**Proteins in serum-free conditioned medium of human adipose-derived mesenchymal stem cells**

Commercial human adipose-derived mesenchymal stem cells were grown on stainless-steel plates, washed free of serum and kept in serum-free medium for three days. The secreted proteins in the collected medium were then concentrated and profiled by label-free mass spectrometry. These are the unstimulated control cells of an electrical stimulation experiment.

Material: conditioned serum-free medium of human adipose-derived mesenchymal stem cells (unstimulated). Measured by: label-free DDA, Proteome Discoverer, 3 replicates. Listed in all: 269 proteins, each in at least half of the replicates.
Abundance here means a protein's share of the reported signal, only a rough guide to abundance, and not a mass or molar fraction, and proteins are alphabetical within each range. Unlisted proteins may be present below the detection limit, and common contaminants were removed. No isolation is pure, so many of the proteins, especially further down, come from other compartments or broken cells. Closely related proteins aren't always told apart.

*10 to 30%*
Collagen alpha-1(I) chain (COL1A1); Collagen alpha-2(I) chain (COL1A2).

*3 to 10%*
Collagen alpha-1(III) chain (COL3A1); Collagen alpha-1(VI) chain (COL6A1); Fibronectin (FN1); SPARC (SPARC); Metalloproteinase inhibitor 1 (TIMP1).

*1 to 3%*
Beta-2-microglobulin (B2M); Complement C1r subcomponent (C1R); Complement C1s subcomponent (C1S); Complement factor B (CFB); Follistatin-related protein 1 (FSTL1); Insulin-like growth factor-binding protein 7 (IGFBP7); Galectin-3-binding protein (LGALS3BP); Lumican (LUM).
72 kDa type IV collagenase (MMP2); Pentraxin-related protein PTX3 (PTX3); Transforming growth factor-beta-induced protein ig-h3 (TGFBI).

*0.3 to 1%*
Biglycan (BGN); Endosialin (CD248); Collagen alpha-1(V) chain (COL5A1); Collagen alpha-2(V) chain (COL5A2); Collagen alpha-2(VI) chain (COL6A2); Collagen alpha-3(VI) chain (COL6A3); Decorin (DCN); Extracellular matrix protein 1 (ECM1); Alpha-enolase (ENO1); Fibrillin-1 (FBN1); Insulin-like growth factor-binding protein 6 (IGFBP6); Plasminogen activator inhibitor 1 (SERPINE1); Pigment epithelium-derived factor (SERPINF1); Metalloproteinase inhibitor 2 (TIMP2); Triosephosphate isomerase (TPI1).

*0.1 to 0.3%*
Target of Nesh-SH3 (ABI3BP); Actin, cytoplasmic 1 (ACTB); Chitinase-3-like protein 1 (CHI3L1); Calsyntenin-1 (CLSTN1); Cystatin-C (CST3); Cathepsin B (CTSB); Dickkopf-related protein 3 (DKK3); EGF-containing fibulin-like extracellular matrix protein 1 (EFEMP1); Autotaxin (ENPP2); Fibulin-1 (FBLN1); Basement membrane-specific heparan sulfate proteoglycan core protein (HSPG2); Insulin-like growth factor-binding protein 4 (IGFBP4); Interleukin-6 (IL6); Immunoglobulin superfamily containing leucine-rich repeat protein (ISLR); Laminin subunit alpha-4 (LAMA4); Laminin subunit beta-1 (LAMB1); Laminin subunit gamma-1 (LAMC1); Protein-lysine 6-oxidase (LOX); Interstitial collagenase (MMP1); Nucleobindin-1 (NUCB1); Procollagen C-endopeptidase enhancer 1 (PCOLCE); Protein disulfide-isomerase A3 (PDIA3); Profilin-1 (PFN1); Periostin (POSTN); Peptidyl-prolyl cis-trans isomerase B (PPIB); Prosaposin (PSAP).
Sulfhydryl oxidase 1 (QSOX1); Semaphorin-7A (SEMA7A); Plasma protease C1 inhibitor (SERPING1); Thrombospondin-1 (THBS1); Thymosin beta-10 (TMSB10); Thymosin beta-4 (TMSB4X); Vasorin (VASN); Versican core protein (VCAN); Vimentin (VIM).

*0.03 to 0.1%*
CD166 antigen (ALCAM); Fructose-bisphosphate aldolase A (ALDOA); Annexin A2 (ANXA2); Tyrosine-protein kinase receptor UFO (AXL); Complement C3 (C3); Calumenin (CALU); Coiled-coil domain-containing protein 80 (CCDC80); C-C motif chemokine 2 (CCL2); CCN family member 1 (CCN1).
CCN family member 2 (CCN2); CD44 antigen (CD44); Collagen alpha-1(II) chain (COL2A1); Collagen alpha-1(IV) chain (COL4A1); Collagen alpha-2(IV) chain (COL4A2); Macrophage colony-stimulating factor 1 (CSF1); Cathepsin D (CTSD); Procathepsin L (CTSL); Cathepsin Z (CTSZ).
Growth-regulated alpha protein (CXCL1); Interleukin-8 (CXCL8); Rab GDP dissociation inhibitor beta (GDI2); Glucose-6-phosphate isomerase (GPI); Progranulin (GRN); Gelsolin (GSN); Heterogeneous nuclear ribonucleoproteins A2/B1 (HNRNPA2B1); L-lactate dehydrogenase A chain (LDHA); Galectin-1 (LGALS1).
Prelamin-A/C (LMNA); Lysyl oxidase homolog 2 (LOXL2); Prolow-density lipoprotein receptor-related protein 1 (LRP1); Latent-transforming growth factor beta-binding protein 2 (LTBP2); Mannan-binding lectin serine protease 1 (MASP1); Malate dehydrogenase, mitochondrial (MDH2); Moesin (MSN); Nidogen-1 (NID1); Nucleoside diphosphate kinase B (NME2).
NPC intracellular cholesterol transporter 2 (NPC2); Neuropilin-1 (NRP1); Inactive serine protease PAMR1 (PAMR1); Peptidase inhibitor 16 (PI16); Peptidyl-prolyl cis-trans isomerase A (PPIA); Endothelial protein C receptor (PROCR); Glia-derived nexin (SERPINE2); SH3 domain-binding glutamic acid-rich-like protein 3 (SH3BGRL3); Superoxide dismutase [Cu-Zn] (SOD1).
Spondin-2 (SPON2); Soluble scavenger receptor cysteine-rich domain-containing protein SSC5D (SSC5D); Tumor necrosis factor-inducible gene 6 protein (TNFAIP6); Thioredoxin domain-containing protein 5 (TXNDC5).

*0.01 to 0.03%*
Actin, cytoplasmic 2 (ACTG1); Alpha-actinin-1 (ACTN1); A disintegrin and metalloproteinase with thrombospondin motifs 1 (ADAMTS1); Neuroblast differentiation-associated protein AHNAK (AHNAK); Aldo-keto reductase family 1 member B1 (AKR1B1); Beta-1,4-galactosyltransferase 1 (B4GALT1); Bone morphogenetic protein 1 (BMP1); Biotinidase (BTD); Complement C4-A (C4A); CD109 antigen (CD109); Cadherin-2 (CDH2); Complement factor H (CFH); Cofilin-1 (CFL1); C-type lectin domain family 11 member A (CLEC11A); Tetranectin (CLEC3B); Clusterin (CLU); Collagen alpha-1(XII) chain (COL12A1); Cartilage oligomeric matrix protein (COMP); Coactosin-like protein (COTL1); Cystatin-S (CST4); Collagen triple helix repeat-containing protein 1 (CTHRC1); Dystroglycan 1 (DAG1); Deoxyribonuclease-2-alpha (DNASE2); Elongation factor 1-gamma (EEF1G); Eukaryotic translation initiation factor 5A-1 (EIF5A).
EMILIN-1 (EMILIN1); Gamma-enolase (ENO2); Exostosin-1 (EXT1); Protein FAM3C (FAM3C); Fibrillin-2 (FBN2); Peptidyl-prolyl cis-trans isomerase FKBP10 (FKBP10); Filamin-A (FLNA); Polypeptide N-acetylgalactosaminyltransferase 2 (GALNT2); Glutathione S-transferase P (GSTP1); Beta-hexosaminidase subunit alpha (HEXA); Inhibin beta A chain (INHBA); Integrin beta-like protein 1 (ITGBL1); Laminin subunit alpha-2 (LAMA2); Laminin subunit beta-2 (LAMB2); Malate dehydrogenase, cytoplasmic (MDH1); Microfibrillar-associated protein 5 (MFAP5); Matrix remodeling-associated protein 8 (MXRA8); Nidogen-2 (NID2); Olfactomedin-like protein 3 (OLFML3); Pappalysin-1 (PAPPA); Phosphatidylethanolamine-binding protein 1 (PEBP1); Xaa-Pro dipeptidase (PEPD); Phosphoglycerate mutase 1 (PGAM1); Phosphoglycerate kinase 1 (PGK1); Polymeric immunoglobulin receptor (PIGR).
Plectin (PLEC); Procollagen-lysine,2-oxoglutarate 5-dioxygenase 1 (PLOD1); Peroxiredoxin-1 (PRDX1); Protein S100-A11 (S100A11); Protein S100-A4 (S100A4); 45 kDa calcium-binding protein (SDF4); Testican-1 (SPOCK1); Stanniocalcin-2 (STC2); Transgelin (TAGLN); Transaldolase (TALDO1); Thrombospondin-2 (THBS2); Transketolase (TKT); Tropomyosin alpha-4 chain (TPM4); Thioredoxin (TXN); Thioredoxin reductase 1, cytoplasmic (TXNRD1); Vinculin (VCL); 14-3-3 protein epsilon (YWHAE).

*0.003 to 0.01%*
Aggrecan core protein (ACAN); ADAMTS-like protein 1 (ADAMTSL1); Adenylate kinase 2, mitochondrial (AK2); Aldo-keto reductase family 1 member A1 (AKR1A1); DNA repair nuclease/redox regulator APEX1 (APEX1); Rho GDP-dissociation inhibitor 1 (ARHGDIA); Attractin (ATRN); Brain acid soluble protein 1 (BASP1).
ADP-ribosyl cyclase/cyclic ADP-ribose hydrolase 2 (BST1); Carbonic anhydrase 12 (CA12); Calmodulin-3 (CALM3); CD59 glycoprotein (CD59); Cadherin-13 (CDH13); Complement factor I (CFI); Cytokine receptor-like factor 1 (CRLF1); Chondroitin sulfate proteoglycan 4 (CSPG4).
C-X-C motif chemokine 3 (CXCL3); Elongation factor 1-alpha 1 (EEF1A1); Elongation factor 2 (EEF2); EGF-containing fibulin-like extracellular matrix protein 2 (EFEMP2); Exostosin-2 (EXT2); Fibulin-2 (FBLN2); Fibulin-5 (FBLN5); Peptidyl-prolyl cis-trans isomerase FKBP9 (FKBP9).
Plasma alpha-L-fucosidase (FUCA2); Gamma-glutamyl hydrolase (GGH); Glyoxalase domain-containing protein 4 (GLOD4); Glypican-1 (GPC1); Beta-hexosaminidase subunit beta (HEXB); Heterogeneous nuclear ribonucleoprotein A1 (HNRNPA1); Lysosome-associated membrane glycoprotein 1 (LAMP1); L-lactate dehydrogenase B chain (LDHB).
Galectin-3 (LGALS3); Lysyl oxidase homolog 1 (LOXL1); Lysyl oxidase homolog 3 (LOXL3); Latent-transforming growth factor beta-binding protein 1 (LTBP1); Mannosyl-oligosaccharide 1,2-alpha-mannosidase IA (MAN1A1); Macrophage migration inhibitory factor (MIF); Matrix metalloproteinase-14 (MMP14); Stromelysin-1 (MMP3).
C-type mannose receptor 2 (MRC2); Myeloid-derived growth factor (MYDGF); Myosin light polypeptide 6 (MYL6); Alpha-N-acetylglucosaminidase (NAGLU); Neuroblastoma suppressor of tumorigenicity 1 (NBL1); Parkinson disease protein 7 (PARK7); Proenkephalin-A (PENK); Pyruvate kinase PKM (PKM).
Plastin-3 (PLS3); Phosphoserine aminotransferase (PSAT1); Pregnancy-specific beta-1-glycoprotein 5 (PSG5); Prostaglandin-H2 D-isomerase (PTGDS); Inactive tyrosine-protein kinase 7 (PTK7); Peroxidasin homolog (PXDN); Glutaminyl-peptide cyclotransferase (QPCT); Reticulocalbin-1 (RCN1).
Reticulocalbin-3 (RCN3); Ribonuclease 4 (RNASE4); Signal peptide, CUB and EGF-like domain-containing protein 3 (SCUBE3); Serpin B6 (SERPINB6); Transferrin receptor protein 1 (TFRC); Tropomyosin alpha-3 chain (TPM3); Tripeptidyl-peptidase 1 (TPP1); Translationally-controlled tumor protein (TPT1).

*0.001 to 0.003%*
Alpha-actinin-4 (ACTN4); Complement C1r subcomponent-like protein (C1RL); Cadherin-11 (CDH11); Cell migration-inducing and hyaluronan-binding protein (CEMIP); Collagen alpha-1(XI) chain (COL11A1); Collagen alpha-3(V) chain (COL5A3); Collectin-12 (COLEC12); Lysosomal protective protein (CTSA); Rab GDP dissociation inhibitor alpha (GDI1); Aspartate aminotransferase, cytoplasmic (GOT1); Low-density lipoprotein receptor (LDLR); PDZ and LIM domain protein 5 (PDLIM5); Multifunctional procollagen lysine hydroxylase and glycosyltransferase LH3 (PLOD3); Reversion-inducing cysteine-rich protein with Kazal motifs (RECK); Serpin H1 (SERPINH1); Tenascin (TNC); Ubiquitin carboxyl-terminal hydrolase isozyme L1 (UCHL1); UL16-binding protein 2 (ULBP2).

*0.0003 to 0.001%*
Legumain (LGMN); Multiple inositol polyphosphate phosphatase 1 (MINPP1); Small ubiquitin-related modifier 1 (SUMO1).

Fibrillar collagens I and III, type VI collagen, fibronectin and SPARC lead the list, as expected for matrix-producing stromal cells. Complement components (factor B, C1r, C1s), IL-6, PTX3 and IGF-binding proteins reflect the secretory profile of these cells. Glycolytic enzymes such as alpha-enolase and triosephosphate isomerase probably come from some cell lysis or vesicle release, not classical secretion. The three replicates are separate cultures of one commercial cell line, so they reflect a single donor.